## UBE2E3, Ubiquitin-conjugating enzyme E2 E3, Homo sapiens [Q969T4]

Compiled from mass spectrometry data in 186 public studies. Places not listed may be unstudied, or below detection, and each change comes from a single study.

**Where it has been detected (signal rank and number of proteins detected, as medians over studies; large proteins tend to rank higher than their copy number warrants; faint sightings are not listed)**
• iPSC-derived neurons  rank 510 of 7500 (2 studies, 460 to 560)
• H460 cells  rank 820 of 6500 (1 study)
• KCNR cells  rank 1200 of 8700 (1 study)
• Mast97 cells  rank 1300 of 8700 (1 study)
• KM12SM cells  rank 1200 of 6700 (1 study)
• MAST109 cells  rank 1400 of 8700 (1 study)
• mobilized peripheral blood CD34+ cells  rank 1500 of 8300 (1 study)
• 143B cells  rank 1100 of 4500 (1 study)
• KM12C cells  rank 1500 of 6800 (1 study)
• leukemic stem/progenitor cells  rank 1700 of 7800 (1 study)
• kidney organoids  rank 1200 of 3500 (1 study)
• PSN1 cells  rank 2000 of 8900 (1 study)
• pluripotent stem cells  rank 1600 of 5600 (1 study)
• neural progenitor cells  rank 1400 of 4400 (2 studies, 440 to 2400)
• MCF10A cells  rank 1600 of 5300 (2 studies, 1500 to 1700)
• brain organoids (Homo sapiens with Oropouche virus)  rank 1600 of 5200 (1 study)
• colon organoids  rank 1900 of 7500 (1 study)
• aortic smooth muscle cells  rank 1600 of 5300 (1 study)
• induced neurons  rank 1900 of 6900 (2 studies, 210 to 3600)
• IMR-32 cells  rank 1300 of 3200 (1 study)
• NCI-H292 cells  rank 1800 of 6000 (1 study)
• HEK293 cells  rank 2000 of 7200 (12 studies, middle half 1200 to 3000)
• UM-UC-3 cells  rank 1800 of 5200 (1 study)
• MEG-01 cells  rank 2100 of 7300 (2 studies, 1700 to 2500)
• HAP1 cells  rank 2000 of 6700 (4 studies, 640 to 5800)
• iPSC-derived cardiomyocytes  rank 2000 of 6500 (3 studies, 960 to 2200)
• BT-549 cells  rank 1800 of 4800 (3 studies, 1600 to 4400)
• WM239A cells  rank 2200 of 7200 (1 study)
• tumor interstitial fluid  rank 1200 of 2200 (1 study)
• neural stem cells  rank 2400 of 8400 (2 studies, 1800 to 3000)
• LS174T cells  rank 2100 of 6000 (1 study)
• T47D cells  rank 1700 of 4200 (2 studies, 1500 to 2000)
• CCRF-CEM cells  rank 1700 of 3600 (1 study)
• DKFZ-BT40 cells  rank 2100 of 5600 (1 study)
• SW620 cells  rank 2300 of 6700 (2 studies, 1200 to 3500)
• Ishikawa cells  rank 2400 of 6800 (1 study)
• MCF-7 cells  rank 2400 of 7000 (4 studies, 1100 to 5100)
• HEL cells  rank 2200 of 5500 (1 study)
• stem cell-derived cerebral organoids  rank 2200 of 5600 (1 study)
• EA.hy926 cells  rank 2600 of 7900 (2 studies, 1200 to 4100)
• differentiated neural progenitor cells  rank 2400 of 5900 (1 study)
• colon cancer cells  rank 2400 of 6100 (1 study)
• HBEC3-KT cells  rank 2100 of 4600 (1 study)
• Panc-1 cells  rank 2600 of 6900 (2 studies, 2300 to 2800)
• induced pluripotent stem cells  rank 2800 of 7800 (7 studies, 640 to 3700)
• MDA-MB-231 cells  rank 2200 of 4900 (7 studies, 820 to 4300)
• LOUCY cells  rank 1900 of 3600 (1 study)
• HEK293T cells  rank 2500 of 5900 (8 studies, middle half 1800 to 3200)
• HCT116 cells  rank 2900 of 7900 (4 studies, 1000 to 3200)
• HMC3 cells  rank 3000 of 8200 (1 study)
• fibroblasts  rank 3000 of 7600 (1 study)
• PEER cells  rank 2000 of 3400 (1 study)
• P12-ICHIKAWA cells  rank 2000 of 3300 (1 study)
• Burkitt lymphoma tumor  rank 2400 of 4900 (1 study)
• NT2-D1 cells  rank 2400 of 4800 (1 study)
• iPSC-derived podocytes  rank 2000 of 3400 (1 study)
• DKFZ-BT66 cells  rank 2700 of 5700 (1 study)
• IMR-90 cells  rank 3400 of 8800 (1 study)
• SUP-T1 cells  rank 2000 of 3100 (1 study)
• VCaP cells  rank 3100 of 7100 (1 study)
• T cells  rank 2400 of 4600 (2 studies, 2100 to 2800)
• Hs 578T cells  rank 2700 of 5500 (1 study)
• GAMG cells  rank 3000 of 6600 (1 study)
• colorectal tumor  rank 3700 of 10000 (1 study)
• BeWo b30 cells  rank 2300 of 4000 (1 study)
• cerebral organoids  rank 2900 of 6100 (2 studies, 2800 to 3000)
• transplanted colon organoids  rank 3000 of 6700 (1 study)
• A375 cells  rank 2900 of 6200 (6 studies, 2100 to 4600)
• A549 cells  rank 2900 of 6100 (5 studies, 2000 to 5000)
• hESC-derived organoids  rank 3200 of 7200 (1 study)
• embryonic stem cells  rank 3600 of 9000 (3 studies, 2600 to 4100)
• MIA PaCa-2 cells  rank 3000 of 6100 (3 studies, 1300 to 4400)
• iPS cells  rank 2200 of 3400 (3 studies, 1400 to 2600)
• BT40 cells  rank 2600 of 4600 (1 study)
• MOLT-16 cells  rank 2300 of 3400 (1 study)
• KBM-7 cells  rank 3500 of 7500 (1 study)
• embryoid bodies  rank 3900 of 9500 (1 study)
• HepG2 cells  rank 3300 of 6700 (9 studies, middle half 3000 to 3600)
• A549 cells (Homo sapiens with Influenza B virus)  rank 3000 of 5300 (1 study)
• SH-SY5Y cells  rank 3900 of 9400 (5 studies, 1400 to 6300)
• PC-3 cells  rank 3100 of 5700 (4 studies, 1400 to 4800)
• HT-1080 cells  rank 3800 of 8500 (2 studies)
• LPS141 cells  rank 3600 of 6600 (1 study)
• K562 cells  rank 3400 of 6000 (6 studies, 1600 to 4700)
• T2 cells  rank 3100 of 4700 (1 study)
• 22Rv1 cells  rank 3700 of 6600 (2 studies, 2300 to 5100)
• ovarian tumor  rank 3700 of 6400 (1 study)
• LM2 cells  rank 4000 of 7400 (1 study)
• NCI-H929 cells  rank 4300 of 8500 (1 study)
• SU.86.86 cells  rank 4400 of 7900 (1 study)
• pancreas  rank 3900 of 6200 (1 study)
• synovial fibroblasts  rank 3900 of 6000 (1 study)
• hTERT RPE-1 cells  rank 4300 of 7100 (1 study)
• Jurkat cells  rank 4100 of 6200 (1 study)
• tumor  rank 4100 of 6200 (1 study)
• HFFF-TERT fibroblasts  rank 3900 of 5700 (1 study)
• lymphoma cell lines  rank 5000 of 9100 (1 study)
• HFFF-TERT fibroblasts (Homo sapiens with Vaccinia virus)  rank 4000 of 5800 (1 study)
• iPSC-derived neural cells  rank 4800 of 8300 (1 study)
• bone marrow mesenchymal stromal cells  rank 4100 of 5800 (1 study)
• iPSC-derived endothelial cells  rank 4400 of 6700 (1 study)
• foreskin fibroblasts  rank 5100 of 9000 (1 study)
• A673 cells  rank 4400 of 6300 (1 study)
• colon goblet cells  rank 4500 of 6800 (1 study)
• SNU-C5 cells (Homo sapiens with Escherichia coli)  rank 5300 of 9100 (1 study)
• HUVEC  rank 4900 of 7700 (2 studies, 4000 to 5800)
• KYSE-270 cells  rank 5100 of 8300 (1 study)
• OCI-Ly1 cells  rank 5000 of 7900 (1 study)
• SNU-C5 cells  rank 5000 of 8000 (1 study)
• MEL202 R625G-DEG cells  rank 5000 of 7900 (1 study)
• COR-L24 cells  rank 5300 of 8500 (1 study)
• TT cells  rank 5100 of 8100 (1 study)
• A549 cells (Homo sapiens with Influenza A virus)  rank 5300 of 8600 (1 study)
• CD4+ T cells  rank 5100 of 7700 (1 study)
• BT-20 cells  rank 5400 of 8100 (1 study)
• Merkel cell carcinoma xenograft tumor (Homo sapiens with Mus musculus)  rank 6900 of 11000 (1 study)

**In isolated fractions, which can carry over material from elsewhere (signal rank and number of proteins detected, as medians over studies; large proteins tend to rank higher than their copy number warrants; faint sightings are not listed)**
• A549 cells, late endosomes (Homo sapiens with Influenza A virus)  rank 1900 of 7200 (1 study)
• engineered vascular tissue, ECM-enriched extract (guanidine)  rank 2200 of 7800 (1 study)

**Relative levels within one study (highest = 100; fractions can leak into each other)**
• CAL-51 cells 100, HCC1143 cells 93, SUM149PT cells 82, BT-20 cells 80, down to HCC1419 cells 25
• RPMI-7951 cells 100, SH-4 cells 88, SK-MEL-1 cells 85, SK-MEL-3 cells 51, down to A375 cells 37
• RCH-ACV cells 100, SUP-B15 cells 68, Kasumi-9 cells 62, COG-LL-402h cells 60, down to 697 cells 10
• HLE cells 100, SNU-182 cells 94, PLC/PRF/5 cells 81, HLF cells 77, down to HepG2 cells 34
• HLE cells 100, SNU-182 cells 94, PLC/PRF/5 cells 81, Hep3B cells 77, down to HepG2 cells 34
• fractions of neural stem cells: cytosol 100, whole 88, nucleus 45

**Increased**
• SARS-CoV-2 infection (24 h) vs mock, in human Calu-3 cells: 1.9-fold (n=3)
• doxycycline-induced EWSR1-FLI1 knockdown vs untreated, in human CHLA-10 Ewing sarcoma cells with doxycycline-inducible EWSR1-FLI1 shRNA: 2-fold (n=3)
• Torin vs DMSO, in cultured human cells (FamC set): 1.9-fold (n=4)
• doxycycline-induced EWSR1-FLI1 knockdown vs untreated, in human EW-7 Ewing sarcoma cells with doxycycline-inducible EWSR1-FLI1 shRNA: 2.4-fold (n=3)
• COX6B1 knockout vs wild type, in human HEK293 cells: 2-fold (n=3)
• day 1 vs day 0 of neuronal differentiation, in H9 human embryonic stem cells differentiating into induced neurons by NGN2 induction: 1.5-fold (n=2)
• day 2 vs day 0 of neuronal differentiation, in H9 human embryonic stem cells differentiating into induced neurons by NGN2 induction: 1.7-fold (n=2)
• day 4 vs day 0 of neuronal differentiation, in H9 human embryonic stem cells differentiating into induced neurons by NGN2 induction: 1.8-fold (n=2)
• day 6 vs day 0 of neuronal differentiation, in H9 human embryonic stem cells differentiating into induced neurons by NGN2 induction: 1.5-fold (n=2); this study has 3 more such comparisons
• CDS2 knockout vs control sgRNA, in human K562 leukemia cells: 2.2-fold (n=4)
• large cell carcinoma vs adenocarcinoma, in early-stage non-small cell lung cancer tumours: 1.4-fold (n=22)
• large cell neuroendocrine carcinoma vs adenocarcinoma, in early-stage non-small cell lung cancer tumours: 1.5-fold (n=10)
• NEDD4 siRNA knockdown vs control siRNA, in human MDA-MB-231 breast cancer cells: 1.3-fold (n=3)
• MDA-MB-231 triple-negative breast cancer cells vs non-tumorigenic MCF-10A cells, in human MDA-MB-231 breast cancer cells vs human MCF-10A breast epithelial cells: 1.7-fold (n=9)
• radioresistant vs parental (radiosensitive), in human MDA-MB-231 triple-negative breast cancer cells: 2.1-fold (n=3)
• 5 uM brequinar (7 days) vs DMSO, in human PaTu-8902 pancreatic cancer cells: 1.9-fold (n=3)
• doxycycline-induced EWSR1-FLI1 knockdown vs untreated, in human RD-ES Ewing sarcoma cells with doxycycline-inducible EWSR1-FLI1 shRNA: 1.8-fold (n=3)
• 4 days vs 0 min of differentiation, in human pluripotent stem cells differentiating into cerebral organoids: 1.4-fold (n=4)
• hypoxia vs normoxia, both at pH 7.4, in human SW1222 colorectal cancer cells: 2.1-fold (n=3)

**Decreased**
• vemurafenib (24 h) vs untreated, in human A375 melanoma cells: 2.1-fold (n=3)
• gefitinib (24 h) vs untreated, both with BCL6 siRNA, in human A431 epidermoid carcinoma cells: 1.3-fold (n=3)
• 3D culture vs 2D adherent culture, control shGFP cells, in human A673 Ewing sarcoma cells: 1.4-fold (n=3)
• triciribine (6 h) vs DMSO (6 h), in human ALL-SIL T-cell acute lymphoblastic leukemia cells: 1.4-fold (n=4)
• differentiated cells vs stem cells, in differentiated epithelial cells of human colon organoids grown in vitro vs stem cells of human colon organoids grown in vitro: 1.7-fold (n=3)
• TGFB1 (10 ng/mL, 48 h) vs untreated, in human HCCLM3 hepatocellular carcinoma cells: 1.5-fold (n=3)
• MVA infection with cytosine arabinoside (18 h) vs mock-infected, in human HFFF-TERT telomerase-immortalised foreskin fibroblasts: 1.6-fold (n=2)
• serum starvation (0.01% FBS, 1 day) vs complete medium, in proliferative early-passage human IMR90 lung fibroblasts: 2.2-fold (n=3)
• day 14 of neuronal induction vs undifferentiated iPSCs, in human iPSC-derived cells carrying doxycycline-inducible NGN2, cultured feeder-free: 1.6-fold (n=3)
• imatinib-resistant ImR vs parental K562, both drug-free, in human K562 chronic myeloid leukemia cells and their imatinib-resistant derivative ImR: 1.6-fold (n=4)
• LIN28A shRNA knockdown vs scrambled shRNA, in human imatinib-resistant ImR K562 cells transduced with shRNA: 1.9-fold (n=3)
• differentiation day 3 (72 h) vs proliferating myoblasts (day -1), in immortalized human KM155C25 skeletal muscle satellite cells: 1.6-fold (n=3)
• differentiation day 4 (96 h) vs proliferating myoblasts (day -1), in immortalized human KM155C25 skeletal muscle satellite cells: 1.9-fold (n=3)
• palbociclib (7 days) vs DMSO, in serum-containing medium, in human MDA-MB-231 breast cancer cells: 2-fold (n=2)
• palbociclib (7 days) vs DMSO, serum-free medium for the last 24 h, in human MDA-MB-231 breast cancer cells: 1.8-fold (n=3)
• JPH203 vs untreated, in human MIA PaCa-2 pancreatic cancer cells: 1.5-fold (n=3)
• IFN-γ (24 h) vs no IFN-γ, both with PTP4A1 siRNA, in human NCI-H1944 lung adenocarcinoma cells: 1.6-fold (n=3)
• IFN-γ (48 h) vs no IFN-γ, both with PTP4A1 siRNA, in human NCI-H1944 lung adenocarcinoma cells: 1.8-fold (n=3)
• doxycycline-induced CDS2 knockout vs DMSO vehicle, in human OMM2.5 uveal melanoma cells expressing Cas9 with a doxycycline-inducible CDS2 sgRNA: 1.4-fold (n=3)
• 10 µM TCBPS vs DMSO (8 days), in in vitro differentiated human SGBS adipocytes: 2.7-fold (n=4)
• FT671 vs DMSO, undifferentiated, in human SH-SY5Y neuroblastoma cells: 2.1-fold (n=3)
• acidic pH 6.4 vs pH 7.4, both in hypoxia, in human SW1222 colorectal cancer cells: 1.5-fold (n=3)
• temozolomide for 6 days vs untreated, in human U251 glioblastoma cells under continuous temozolomide treatment: 1.6-fold (n=5)

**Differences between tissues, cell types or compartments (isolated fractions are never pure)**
• late vs early endosomes, infected without amphotericin B, in Homo sapiens A549 cells: 1.8-fold higher (n=3)
• nucleus vs cytosol, resting cells, in Homo sapiens CD4+ T cells: 3.7-fold lower (n=3)
• membrane/organelle fraction vs cytosol, resting cells, in Homo sapiens CD4+ T cells: 3.5-fold lower (n=3)
• foreskin fibroblasts vs H9 embryonic stem cells, in Homo sapiens: 1.4-fold lower (n=3)
• foreskin fibroblasts vs HS980 embryonic stem cells, in Homo sapiens: 1.4-fold lower (n=3)
• microsomes vs cell lysate, in human HEK293T cells expressing cleavable epitope-tagged REEP5: 1.6-fold lower (n=3)
• HLE cells vs PH5CH hepatocytes, in Homo sapiens: 2.1-fold higher (n=3)
• nucleus vs whole cell input, in human neural stem cells: 1.9-fold lower (n=4)
• nucleus vs cytosol, in human neural stem cells: 2.1-fold lower (n=4)

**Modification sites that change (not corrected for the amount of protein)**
• K50 acetylation (Q969T4): HDAC3 knockout with catalytically inactive HDAC3 vs wild type, in human HAP1 cells: 1.4-fold lower (n=3)
• K54 acetylation (Q969T4): MS-275 (3 µM, 24 h) vs untreated, in human HAP1 cells: 1.5-fold lower (n=3)
• K54 acetylation (Q969T4): catalytically inactive HDAC2 transgene vs wild type, in human HAP1 cells: 1.5-fold higher (n=3)
• K54 acetylation (Q969T4): HDAC2 knockout with catalytically inactive HDAC2 vs wild type, in human HAP1 cells: 1.8-fold higher (n=3)
• K54 acetylation (Q969T4): HDAC3 knockout with catalytically inactive HDAC3 vs wild type, in human HAP1 cells: 1.4-fold lower (n=3)
• K58 acetylation (Q969T4): MS-275 (3 µM, 24 h) vs untreated, in human HAP1 cells: 1.7-fold lower (n=3)
• K58 ubiquitination (diGly remnant on lysine) (Q969T4): CCNF knockout vs wild type, in human SH-SY5Y cells: 1.8-fold lower (n=4)
• S12 phosphorylation (Q969T4): differentiated adipocytes (solvent) vs preadipocytes, in differentiated human SGBS adipocytes at day 12 vs human SGBS preadipocytes: quantified only in preadipocytes (n=4)
• S8 phosphorylation (Q969T4): hypoxia and glucose deprivation vs normoxia and glucose-replete, in human 5637 bladder cancer cells: 1.9-fold lower (n=3)
• S8 phosphorylation (Q969T4): vvDD-IL2 vaccinia virus infection vs mock, in human PANC-1 pancreatic carcinoma cells: 1.9-fold lower (n=4)
• S8 phosphorylation (Q969T4): okadaic acid vs untreated, in human retinal pigment epithelial cells: 1.4-fold lower (n=3)
• S8 phosphorylation (Q969T4): 4 days vs 0 min of differentiation, in human pluripotent stem cells differentiating into cerebral organoids: 1.6-fold higher (n=4)
• S8 phosphorylation (Q969T4): 8 days vs 0 min of differentiation, in human pluripotent stem cells differentiating into cerebral organoids: 1.5-fold higher (n=4)